**Kif4 – Chromosome-associated kinesin KIF4, Mus musculus**

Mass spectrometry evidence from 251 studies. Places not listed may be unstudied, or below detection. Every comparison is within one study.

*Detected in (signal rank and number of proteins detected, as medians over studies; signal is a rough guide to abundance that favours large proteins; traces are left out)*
  ML-1 cells; no. 240 of 7000 (1 study)
  MH22a cells; no. 250 of 6300 (1 study)
  B cells; no. 300 of 7500 (1 study)
  embryo head; no. 370 of 7400 (1 study)
  lymph node T cells; no. 410 of 7000 (1 study)
  E0771 cells; no. 430 of 6000 (1 study)
  B16-F10 cells; no. 500 of 7400 (1 study)
  blood progenitor cells; no. 950 of 8300 (1 study)
  Th2 cells; no. 920 of 7200 (2 studies, 810 to 1000)
  muscle satellite cells; no. 600 of 2700 (1 study)
  KP-1 cells; no. 710 of 3600 (1 study)
  NSC-34 cells; no. 950 of 6300 (1 study)
  bone marrow pro/pre-B cells; no. 810 of 4200 (1 study)
  KPK cells; no. 770 of 3700 (1 study)
  spermatogonia; no. 880 of 4600 (1 study)
  lung tumor; no. 870 of 4400 (1 study)
  colon epithelial cells; no. 1100 of 6800 (3 studies, 980 to 3200)
  neocortex; no. 960 of 5100 (1 study)
  anterior presomitic mesoderm; no. 1200 of 7500 (1 study)
  posterior presomitic mesoderm; no. 1200 of 7400 (1 study)
  MPC3 cells; no. 720 of 2500 (1 study)
  somites; no. 1300 of 7500 (1 study)
  head; no. 1100 of 5800 (1 study)
  pluripotent stem cells; no. 1200 of 7000 (1 study)
  MutuDC cells; no. 1300 of 6400 (1 study)
  cytotoxic T cells; no. 1400 of 6600 (5 studies, 1300 to 1500)
  pre-B cells; no. 960 of 3100 (1 study)
  Th17 cells; no. 1300 of 6000 (1 study)
  lung adenocarcinoma cells; no. 1300 of 5500 (1 study)
  T-cell blasts; no. 1100 of 4100 (1 study)
  CLU177 cells; no. 1100 of 4100 (1 study)
  T cells; no. 1500 of 6800 (2 studies, 940 to 2000)
  spinal cord neural stem cells; no. 1300 of 5400 (1 study)
  activated splenocytes; no. 1300 of 5000 (1 study)
  colon epithelium (Mus musculus with Citrobacter rodentium); no. 1500 of 6300 (1 study)
  lineage-negative bone marrow cells; no. 1200 of 4000 (1 study)
  CD8+ T cells; no. 1600 of 6700 (11 studies, middle half 1300 to 2200)
  cancer-associated fibroblasts; no. 1400 of 5500 (1 study)
  induced regulatory T cells; no. 1200 of 3800 (1 study)
  CGR8 cells; no. 1600 of 6000 (1 study)
  lung neutrophils; no. 1400 of 4200 (1 study)
  spleen; no. 1900 of 7500 (9 studies, middle half 1500 to 3600)
  Ba/F3 cells; no. 1600 of 4900 (3 studies, 600 to 1600)
  CD4+ T cells; no. 1900 of 7100 (6 studies, 1300 to 5200)
  embryo; no. 1700 of 5400 (2 studies, 1300 to 2100)
  embryonic stem cells; no. 1600 of 5000 (23 studies, middle half 1300 to 2300)
  γδT17 cells; no. 1800 of 6100 (1 study)
  BV-2 cells; no. 1800 of 6200 (3 studies, 1800 to 4100)
  Pfa1 embryonic fibroblasts; no. 1000 of 1900 (1 study)
  immortalized macrophages; no. 1700 of 4900 (1 study)
  preCFU-E bone marrow progenitors; no. 1600 of 4400 (1 study)
  neuroblastoma tumor; no. 2200 of 8200 (2 studies, 1900 to 2500)
  mIMCD-3 cells; no. 1700 of 4700 (1 study)
  pancreatic cancer organoids; no. 1800 of 5100 (1 study)
  cortical GFP-negative cells; no. 1700 of 4700 (1 study)
  bone marrow; no. 1700 of 4400 (4 studies, 1100 to 2500)
  mini-oocytes; no. 2000 of 6000 (1 study)
  large intestine; no. 2200 of 7300 (1 study)
  AML cells; no. 1900 of 5600 (1 study)
  embryonic fibroblasts; no. 2100 of 6400 (20 studies, middle half 1400 to 2700)
  NIH-3T3 cells; no. 1800 of 4900 (7 studies, 1000 to 3700)
  preMegE bone marrow progenitors; no. 1700 of 4200 (1 study)
  retinal progenitor cells; no. 1800 of 4700 (1 study)
  Pfa1 cells; no. 1700 of 4100 (1 study)
  N9 microglia; no. 2100 of 6300 (1 study)
  fibroblasts; no. 2200 of 6400 (2 studies, 1300 to 3000)
  neural stem cells; no. 1800 of 4000 (3 studies, 930 to 2400)
  oocytes; no. 1700 of 3600 (4 studies, 380 to 2300)
  Neuro-2a cells; no. 2400 of 7200 (2 studies, 2300 to 2400)
  mammary tumor cells; no. 1400 of 2700 (1 study)
  hematopoietic progenitor cells; no. 2300 of 6600 (1 study)
  lung tumor-derived cells; no. 1300 of 2000 (1 study)
  LLC cells; no. 2100 of 5500 (1 study)
  MIN6 cells; no. 2100 of 5600 (2 studies, 1900 to 2400)
  gastruloids; no. 2000 of 5000 (1 study)
  bone marrow inflammatory monocytes; no. 2300 of 6700 (1 study)
  tail tendon; no. 1400 of 2300 (1 study)
  MEF cells; no. 2100 of 5100 (1 study)
  MII oocytes; no. 2100 of 5200 (3 studies, 1400 to 2200)
  blastocyst; no. 2100 of 5100 (2 studies, 1800 to 2400)
  femur; no. 2400 of 6200 (1 study)
  thymus; no. 2800 of 7900 (2 studies, 2600 to 2900)
  Hoxb8-FL cells; no. 1600 of 2600 (1 study)
  full-grown oocytes; no. 1900 of 3800 (2 studies)
  bone marrow monocytes; no. 2000 of 4100 (1 study)
  4-cell embryo; no. 1800 of 3300 (2 studies, 830 to 2800)
  C2C12 cells; no. 2700 of 7200 (1 study)
  1-cell embryo; no. 1600 of 2500 (1 study)
  testis; no. 3000 of 8400 (3 studies, 2500 to 5300)
  pelvis; no. 2600 of 6100 (1 study)
  leukemia stem cells; no. 2600 of 6100 (2 studies, 2400 to 2800)
  small cell lung cancer cells; no. 2500 of 5700 (1 study)
  muscle stem cells; no. 2800 of 6900 (1 study)
  forearm bone; no. 2700 of 6400 (1 study)
  late 1-cell embryo; no. 2500 of 5200 (2 studies, 2400 to 2500)
  bone marrow neutrophils; no. 2100 of 3800 (2 studies, 2000 to 2200)
  gonadal adipose tissue; no. 2800 of 6400 (1 study)
  hepatoma cells; no. 3200 of 8600 (1 study)
  primary myoblasts; no. 2700 of 6000 (1 study)
  intestinal organoids; no. 2600 of 5300 (2 studies, 1800 to 3400)
  bone marrow-derived macrophages; no. 2900 of 6300 (5 studies, 1500 to 5700)
  stomach; no. 3100 of 7400 (2 studies, 2000 to 4300)
  J774A.1 cells; no. 2800 of 5900 (1 study)
  Hepa 1-6 cells; no. 3200 of 7800 (1 study)
  subcutaneous white adipose tissue; no. 3000 of 6100 (1 study)
  LM3 cells; no. 3000 of 5800 (1 study)
  Hoxb8 progenitor cells; no. 2700 of 4800 (1 study)
  cortical neurons (Mus musculus with West Nile virus); no. 2800 of 4800 (1 study)
  GT1-7 cells; no. 2400 of 3700 (1 study)
  cortical astrocytes; no. 3200 of 6500 (1 study)
  late 2-cell embryo; no. 2900 of 5200 (2 studies, 2700 to 3000)
  BMA3.1A7 cells; no. 3000 of 5500 (1 study)
  ovary; no. 3500 of 7900 (1 study)
  kidney medullary cells; no. 2600 of 4200 (1 study)
  cortical neurons; no. 3000 of 5500 (3 studies, 2200 to 3200)
  spinal cord stem cell cultures; no. 3600 of 7700 (1 study)
  fetal liver HSPCs; no. 2600 of 3800 (1 study)
  immortalized bone marrow-derived macrophages; no. 3500 of 6300 (1 study)
  calvaria; no. 3000 of 4600 (1 study)
  RAW264.7 cells; no. 3200 of 5300 (3 studies, 1400 to 3600)
  IMG microglial cells; no. 3900 of 7700 (2 studies, 3700 to 4200)
  cardiac outflow tract; no. 3600 of 6200 (1 study)
  jejunum; no. 4000 of 7600 (2 studies, 2900 to 5000)
  colon; no. 4500 of 9400 (2 studies, 3000 to 5900)
  embryonic cerebral cortex; no. 3600 of 6200 (2 studies)
  colon (Mus musculus with Citrobacter rodentium); no. 3200 of 4700 (1 study)
  B16 cells; no. 3500 of 5600 (1 study)
  hippocampus; no. 3600 of 5800 (1 study)
  pancreatic cancer cells; no. 4300 of 7100 (1 study)
  tenocytes; no. 4000 of 6200 (1 study)
  mast cells; no. 4200 of 6600 (1 study)
  spinal cord macrophages; no. 5200 of 8400 (1 study)
  intestinal epithelial cells; no. 4900 of 7300 (1 study)
  primary neurons; no. 5700 of 9200 (1 study)

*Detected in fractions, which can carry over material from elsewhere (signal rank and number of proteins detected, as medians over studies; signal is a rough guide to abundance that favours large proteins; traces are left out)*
  embryonic stem cells, mitotic chromosomes; no. 220 of 3100 (1 study)
  4T1 cells, big extracellular vesicles; no. 120 of 620 (1 study)
  early differentiated embryonic stem cells, chromatin; no. 380 of 4200 (1 study)
  embryonic stem cells, nuclear extract; no. 360 of 3200 (2 studies, 320 to 400)
  embryonic stem cells, chromatin; no. 420 of 3400 (4 studies, 180 to 490)
  epiblast stem cells, chromatin; no. 480 of 4000 (1 study)
  B16-F10 cells, extracellular vesicles; no. 360 of 1500 (1 study)
  embryonic stem cells, nucleus; no. 660 of 4200 (3 studies, 180 to 1100)
  pluripotent stem cells, chromatin; no. 840 of 5600 (1 study)
  C2C12 cells, cytoplasm; no. 1900 of 6900 (1 study)
  bone marrow, cytoplasm; no. 2400 of 8000 (1 study)

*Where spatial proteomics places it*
  nucleus, including nuclear pore complex; cortical neurons
  nuclear pore complex/nuclear; primary neurons
  nuclear chromatin; E14TG2a cells
  chromatin; E14TG2a cells

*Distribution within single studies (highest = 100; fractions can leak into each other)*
  MII oocytes 100, blastocyst 98, late 1-cell embryo 72, 8-cell embryo 70, down to late 2-cell embryo 50
  BV-2 cells 100, cultured microglia 15, microglia 8
  heart 100, skeletal muscle 43, kidney 31, bone marrow 23, down to lung 4
  fractions of neural stem cells: nucleus 100, whole 31, cytosol 14
  fractions of 4T1 cells: blebbisomes 100, large extracellular vesicles 32, motile vesicles 18, 2800 g pellet 11, down to small extracellular vesicles 9

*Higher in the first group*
  LPS and IL-4 (24 h) vs naive [CD19+ B cells sorted from lymph nodes of adult C57BL/6 mice]: quantified only in LPS + IL-4 (n=3)
  anti-CD40 (40 h) vs naive [B cells purified from lymph nodes of adult C57BL/6 mice]: quantified only in CD40 (n=3)
  anti-CD40 + IL-4 (40 h) vs naive [B cells purified from lymph nodes of adult C57BL/6 mice]: quantified only in CD40 + IL-4 (n=3)
  anti-IgM (40 h) vs naive [B cells purified from lymph nodes of adult C57BL/6 mice]: quantified only in IgM (n=3)
  anti-IgM + anti-CD40 (40 h) vs naive [B cells purified from lymph nodes of adult C57BL/6 mice]: quantified only in IgM + CD40 (n=3); this study has 2 more such comparisons
  CD3/CD28 stimulation for 48 h vs not stimulated, Foxk1 knockout [CD8+ T cells from wild-type mice]: 16x (n=4)
  DSS colitis day 10 vs healthy [decellularized extracellular matrix of colon from mice]: 2.6x (n=5)
  wild-type C. rodentium-attached cells (6 dpi) vs uninfected [EpCAM+ colonic epithelial cells sorted from distal colon of C57BL/6 mice]: 2x (n=3)
  CRM12 C. rodentium-attached cells (6 dpi) vs uninfected [EpCAM+ colonic epithelial cells sorted from distal colon of C57BL/6 mice]: 2x (n=3)
  LPS (6 h) vs untreated, in MARCKS knockout cells [immortalized mouse macrophages with CRISPR MARCKS knockout]: 1.8x (n=3)
  LPS (24 h) vs untreated, in MARCKS knockout cells [immortalized mouse macrophages with CRISPR MARCKS knockout]: 1.5x (n=3)
  wild-type Citrobacter rodentium infection vs uninfected [intestinal epithelial cells isolated from the colon of mice]: 2.7x (n=2)
  valinomycin with oleic acid vs valinomycin alone [mouse NIH-3T3 fibroblasts]: 3.2x (n=3)
  Navitoclax vs vehicle in cerulein-induced acute pancreatitis [pancreas of mice]: quantified only in AP + Navitoclax (n=6)
  activated (CD11a-positive) vs control (CD11a-negative) CD4+ T cells, in wild-type mice [flow-sorted splenic CD4+ T cells from Plasmodium chabaudi-infected mice at day 6 of infection]: quantified only in WT activated (n=3)
  activated (CD11a-positive) vs control (CD11a-negative) CD4+ T cells, in P2rx7 knockout mice [flow-sorted splenic CD4+ T cells from Plasmodium chabaudi-infected mice at day 6 of infection]: quantified only in P2rx7-/- activated (n=3)

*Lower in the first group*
  Eif4a1 knockout vs wild type [splenic B cells from Cd23-cre mice activated for 24 h on CD40L-expressing feeder cells with IL-4]: 6.4x (n=3)
  rapamycin vs no rapamycin, both with anti-IgM + anti-CD40 + IL-4 [primary B cells from mouse lymph nodes, activated in culture]: quantified only in IgM+CD40+IL-4 (n=3)
  TLR9 ligand added vs none, in Rock1 knockout B cells stimulated with anti-IgM and anti-CD40 [splenic CD23+ B cells from mice, purified and stimulated in vitro]: 1.4x (n=4)
  quizartinib (24 h) vs untreated [mouse Ba/F3 cells expressing FLT3-ITD with the insertion in the juxtamembrane domain]: 1.7x (n=4)
  mTOR inhibitor (5 days) vs normal E4.5 [single pre-implantation mouse embryos]: 1.9x (n=4)
  Compound 27 Elovl1 inhibitor (7 days) vs vehicle [membrane fraction of bone marrow cells from INR leukemic mice co-cultured with bone marrow endothelial cells]: 4.1x (n=3)
  leukemia with heterozygous mutant IL7R vs control pro/pre-B cells [sorted CD45-intermediate B220-intermediate IgM-negative pro- and pre-B cell precursors from bone marrow of mice]: 1.5x (n=3)
  24 h starvation vs untreated [cultured Kras-driven mouse cancer cells (PMXS vector control line)]: 1.3x (n=3)
  CD3/CD28 activation for 24 h vs non-stimulated, empty vector [primary CD4+ T cells from mice transduced with an empty vector]: 1.6x (n=4)
  CD3/CD28 activation for 48 h vs non-stimulated, empty vector [primary CD4+ T cells from mice transduced with an empty vector]: 1.6x (n=4)
  C. rodentium-attached vs non-attached cells, wild-type infection at 6 dpi [EpCAM+ colonic epithelial cells sorted from distal colon of C57BL/6 mice]: 1.8x (n=3)
  ZNG1 mutant vs wild type, both with Beng50 [cultured mouse cells with mutant ZNG1 vs cultured mouse cells with wild-type ZNG1]: 2.1x (n=4)
  untreated culture for 12 h vs 0 h [cultured early preimplantation embryos of mice]: 2.6x (n=2)
  XO vs XX wild type [female 1.8 XX mouse embryonic stem cells]: 2x (n=6)
  Ctu1 knockout vs control, both with 50 nM rapamycin [mouse EPP2 pancreatic cancer cells with doxycycline-induced Cas9]: 1.9x (n=5)
  Elp3 knockout vs control, both with 50 nM rapamycin [mouse EPP2 pancreatic cancer cells with doxycycline-induced Cas9]: 1.9x (n=5)
  50 nM rapamycin (40 h) vs DMSO in Ctu1 knockout cells [mouse EPP2 pancreatic cancer cells with doxycycline-induced Cas9]: 1.7x (n=5)
  50 nM rapamycin (40 h) vs DMSO in Elp3 knockout cells [mouse EPP2 pancreatic cancer cells with doxycycline-induced Cas9]: 1.7x (n=5)
  Becn1 knockout vs wild type, E16.5 [sorted Lin-Sca1+c-Kit+ hematopoietic stem and progenitor cells from E16.5 fetal liver of mice]: 8.7x (n=3)
  hypoxia (10% O2) 48 h vs normoxia [mouse HL-1 cardiomyocyte cells]: 3.2x (n=3)
  differentiated enterocyte-like state (Wnt inhibition with IWP-2) vs crypt-like state (Wnt stimulation with CHIR99021) [mini-gut organoids grown from mouse Lgr5+ intestinal stem cells in Matrigel]: 3.5x (n=3)
  differentiated (Wnt inhibition, IWP-2) vs crypt-like (Wnt stimulation, CHIR99021) [mini-gut organoids grown in Matrigel from mouse Lgr5+ intestinal stem cells]: 3.6x (n=3)
  cisplatin-treated alveolar lesions vs vehicle-treated central lesions [microdissected small cell lung cancer tumor areas from formalin-fixed lungs of RPF genetically engineered mice]: 3.4x (n=3)
  LPS (100 ng/ml, 24 h) vs untrained [macrophages differentiated in culture from mouse Hoxb8 progenitors with M-CSF]: quantified only in untrained (n=4)
  IL-4 vs untreated [cultured primary mouse mast cells]: 1.6x (n=4)
  IgE and IL-4 vs untreated [cultured primary mouse mast cells]: 1.9x (n=4)
  IgE and IL-33 vs untreated [cultured primary mouse mast cells]: 2x (n=4)
  IL-4 and IL-33 vs untreated [cultured primary mouse mast cells]: 2.1x (n=4)
  IgE, IL-4 and IL-33 vs untreated [cultured primary mouse mast cells]: 2.8x (n=4)
  Ndufs4 knockout vs non-targeting control [allograft tumors of mouse melanoma cells grown in C57BL/6 mice]: 1.5x (n=4)
  E15.5 vs E14 [neocortex lysate of CD-1 mice]: 4.2x (n=3)
  postnatal day 10 vs day 5 [oocytes isolated from mouse ovaries]: 1.9x (n=6)
  IFN-γ activation vs resting [phagosomes isolated from RAW264.7 mouse macrophages]: 3.7x (n=3)
  LPS vs untreated, in ROSA control knockout cells [RAW264.7-Dox-Cas9 mouse macrophage cells with Cas9 induced by doxycycline]: 2x (n=3)
  4 weeks vs 1 week of age [spleen of C57BL/6J mice]: 2.5x (n=10)
  8 weeks vs 4 weeks of age [spleen of C57BL/6J mice]: 1.9x (n=10)

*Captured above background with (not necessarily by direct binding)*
  anti-GR pull-down vs IgG pull-down, in wild-type cells [anti-GR ChIP pull-downs from mouse embryonic fibroblasts]: quantified only in wild-type GR (n=3)
  EdU pulse vs DMSO control, harvested immediately [streptavidin pull-downs of EdU-labelled DNA-bound proteins from murine polyomavirus-infected C57 mouse embryonic fibroblasts]: 23x (n=5)
  EdU pulse-chase (2 h) vs DMSO control with 2 h chase [streptavidin pull-downs of EdU-labelled DNA-bound proteins from murine polyomavirus-infected C57 mouse embryonic fibroblasts]: 21x (n=5)
  flow-sorted mitotic chromosomes vs mitotic lysate pellet [mitotic lysate pellet of metaphase-arrested mouse E14Tg2a embryonic stem cells]: 7.8x (n=3)
  full-length ZFP57-TurboID pull-down vs TurboID alone [streptavidin pull-downs of biotinylated proteins from nuclei of mouse embryonic stem cells]: 2.4x (n=4)
  mTurbo-RBM7 (10 min biotin) vs untagged cells (10 min biotin) [streptavidin pull-downs from mouse embryonic stem cells]: 12x (n=3)
  biotin-labelled p300 proximity pull-down vs no-biotin control [streptavidin pull-downs from mouse gastruloids expressing a p300 proximity-labelling fusion]: 2.4x (n=3)
  MCM2-TurboID pull-down vs control [streptavidin pull-downs of biotinylated proteins from S-phase synchronized mouse NIH3T3 cells]: quantified only in MCM2 (n=2)
  POLE3-TurboID pull-down vs control [streptavidin pull-downs of biotinylated proteins from S-phase synchronized mouse NIH3T3 cells]: quantified only in POLE3 (n=2)
  POLE4-TurboID pull-down vs control [streptavidin pull-downs of biotinylated proteins from S-phase synchronized mouse NIH3T3 cells]: quantified only in POLE4 (n=2)
  5' triphosphate ssRNA vs 5' hydroxyl ssRNA [nucleic acid affinity pull-downs from lysates of mouse RAW 264.7 macrophages]: 39x (n=4)

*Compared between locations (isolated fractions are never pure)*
  big EVs vs small EVs [Mus musculus 4T1 cells]: quantified only in big EVs (n=3)
  MoVes vs large EVs [extracellular vesicles from mouse 4T1 breast cancer cells]: 2x lower (n=3)
  GFP-positive interneurons vs GFP-negative cells, both sham [Mus musculus]: 3.1x lower (n=6)
  nuclear extract vs cytosolic fraction [fractions of E14 mouse embryonic stem cells]: quantified only in Nuclear extract (n=2)
  nucleus vs whole cell input [mouse neural stem cells]: 3.3x higher (n=4)
  nucleus vs cytosol [mouse neural stem cells]: 7x higher (n=4)
  TIS vs parental cell lysate [Mus musculus T-cell blasts]: 2.9x lower (n=3)
  CD8+ vs CD4+ T-cell blast lysate [Mus musculus T-cell blasts]: 2.1x lower (n=3)

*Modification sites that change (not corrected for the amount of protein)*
  S1002 phosphorylation (P33174): Ybx1 shRNA knockdown vs non-targeting shRNA [mouse Ba/F3 pro-B cells expressing JAK2 V617F]: 1.9x higher (n=4)
  S1002 phosphorylation (P33174): 4OHT induction of cRAF-ErT2 (2 h) vs non-induced, both with DMSO [Erk1-knockout, Erk2-null mouse embryonic stem cells expressing analogue-sensitive Erk2 Q103A and inducible cRAF-ErT2]: 1.5x higher (n=3)
  S1136 phosphorylation (P33174): MEK inhibitor vs DMSO [mouse Ba/F3 pro-B cells expressing JAK2 V617F]: quantified only in DMSO (n=4)
  S1136 phosphorylation (P33174): Ybx1 shRNA knockdown vs non-targeting shRNA [mouse Ba/F3 pro-B cells expressing JAK2 V617F]: 1.9x higher (n=4)
  S1224 phosphorylation (P33174): JAK2 V617F vs wild-type JAK2, both untreated [mouse Ba/F3 pro-B cells expressing JAK2]: 2.6x higher (n=4)
  S1230 phosphorylation (P33174): HBSS starvation (1 h) vs fed DMEM, in ULK1-re-expressing cells [ULK1/ULK2 double knockout mouse embryonic fibroblasts]: 1.5x higher (n=5)
  S788 phosphorylation (P33174): ruxolitinib and EPO vs EPO alone, wild-type JAK2 [mouse Ba/F3 pro-B cells expressing JAK2]: quantified only in WT RUX+EPO (n=4)
  S788 phosphorylation (P33174): HBSS starvation (1 h) vs fed DMEM, in ULK1-re-expressing cells [ULK1/ULK2 double knockout mouse embryonic fibroblasts]: 1.7x higher (n=5)
  S802 phosphorylation (P33174): JAK2 V617F vs wild-type JAK2, both untreated [mouse Ba/F3 pro-B cells expressing JAK2]: 6.2x higher (n=4)
  S802 phosphorylation (P33174): EPO vs untreated, wild-type JAK2 [mouse Ba/F3 pro-B cells expressing JAK2]: 5.2x higher (n=4)
  S802 phosphorylation (P33174): ruxolitinib and EPO vs EPO alone, wild-type JAK2 [mouse Ba/F3 pro-B cells expressing JAK2]: 6.2x lower (n=4)
  S802 phosphorylation (P33174): quizartinib (24 h) vs untreated [mouse Ba/F3 cells expressing FLT3-ITD with the insertion in the juxtamembrane domain]: 5.1x lower (n=4)
  S802 phosphorylation (P33174): HBSS starvation (1 h) vs fed DMEM, in ULK1-re-expressing cells [ULK1/ULK2 double knockout mouse embryonic fibroblasts]: 1.7x lower (n=5)
  S802 phosphorylation (P33174): 4OHT induction of cRAF-ErT2 (2 h) vs non-induced, both with DMSO [Erk1-knockout, Erk2-null mouse embryonic stem cells expressing analogue-sensitive Erk2 Q103A and inducible cRAF-ErT2]: 2.7x higher (n=3)
  S802 phosphorylation (P33174): 1-NM-PP1 vs DMSO pretreatment, both with 4OHT induction [Erk1-knockout, Erk2-null mouse embryonic stem cells expressing analogue-sensitive Erk2 Q103A and inducible cRAF-ErT2]: 2.5x lower (n=3)
  S802 phosphorylation (UID36105): 0.1 Gy X-rays vs unirradiated, 24 h after irradiation [mouse IB10 embryonic stem cells]: 2.3x higher (n=6)
  S802 phosphorylation (P33174): 32 °C vs 37 °C, both in 350 mOsm/l medium [quiescent primary lung fibroblasts from mice, grown to confluence in culture]: 1.5x lower (n=2)
  S811 phosphorylation (P33174): JAK2 V617F vs wild-type JAK2, both untreated [mouse Ba/F3 pro-B cells expressing JAK2]: quantified only in V617F untreated (n=4)
  S811 phosphorylation (P33174): HBSS starvation (1 h) vs fed DMEM, in ULK1-re-expressing cells [ULK1/ULK2 double knockout mouse embryonic fibroblasts]: 1.6x higher (n=5)
  S811 phosphorylation (UID106820): 0.1 Gy X-rays vs unirradiated, 0.5 h after irradiation [mouse IB10 embryonic stem cells]: 4.8x lower (n=6)
  S811 phosphorylation (UID106820): 1 Gy X-rays vs unirradiated, 0.5 h after irradiation [mouse IB10 embryonic stem cells]: 6.1x lower (n=6)
  S816 phosphorylation (P33174): JAK2 V617F vs wild-type JAK2, both untreated [mouse Ba/F3 pro-B cells expressing JAK2]: quantified only in V617F untreated (n=4)
  S816 phosphorylation (UID106821): 0.1 Gy X-rays vs unirradiated, 0.5 h after irradiation [mouse IB10 embryonic stem cells]: 4.8x lower (n=6)
  S816 phosphorylation (UID106821): 1 Gy X-rays vs unirradiated, 0.5 h after irradiation [mouse IB10 embryonic stem cells]: 6.1x lower (n=6)
  T800 phosphorylation (P33174): JAK2 V617F vs wild-type JAK2, both untreated [mouse Ba/F3 pro-B cells expressing JAK2]: 6x higher (n=4)
  T800 phosphorylation (P33174): EPO vs untreated, wild-type JAK2 [mouse Ba/F3 pro-B cells expressing JAK2]: 5x higher (n=4)
  T800 phosphorylation (P33174): ruxolitinib and EPO vs EPO alone, wild-type JAK2 [mouse Ba/F3 pro-B cells expressing JAK2]: 8.9x lower (n=4)